Trisaccharide

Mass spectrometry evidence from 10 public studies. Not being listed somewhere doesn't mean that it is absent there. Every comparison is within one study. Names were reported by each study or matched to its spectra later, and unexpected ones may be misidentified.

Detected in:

• bulb (Allium sativum); 1 study
• biceps femoris muscle (Canis lupus familiaris); 1 study
• long digital extensor muscle (Canis lupus familiaris); 1 study
• fruit (Fragaria x ananassa); 1 study
• blood plasma (Homo sapiens); 1 study
• breast milk (Homo sapiens); 1 study
• intestinal lumen (Homo sapiens); 1 study
• stool (Homo sapiens); 1 study
• leaf (Lactuca sativa); 1 study
• fruit (Malus domestica); 1 study
• gastrocnemius muscle (Mus musculus); 1 study
• liver (Mus musculus); 1 study
• blood serum (Mus musculus); 1 study
• leaf (Ocimum basilicum); 1 study
• heart (Rattus norvegicus); 1 study
• liver (Rattus norvegicus); 1 study
• fruit (Solanum lycopersicum); 1 study
• skeletal muscle (Sus scrofa); 1 study
• small intestine lumen (microbial community with Homo sapiens); 1 study
• stool (microbial community with Homo sapiens); 1 study

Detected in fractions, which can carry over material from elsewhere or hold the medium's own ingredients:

• HL-1 cells, culture medium (Mus musculus); 1 study

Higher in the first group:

• MuRF1 shRNA vs scrambled shRNA, no stretch, in culture medium of HL-1 atrial cardiomyocyte cells transduced with MuRF1 shRNA adenovirus vs culture medium of HL-1 atrial cardiomyocyte cells transduced with scrambled shRNA adenovirus: 1.8× (n=6)

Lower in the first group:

• 6 h stretch vs no stretch, MuRF1 shRNA, in culture medium of HL-1 atrial cardiomyocyte cells transduced with MuRF1 shRNA adenovirus: 1.5× (n=6)
• human amylin transgenic (HIP) vs wild type, in liver of 1-year-old rats: 24× (n=10)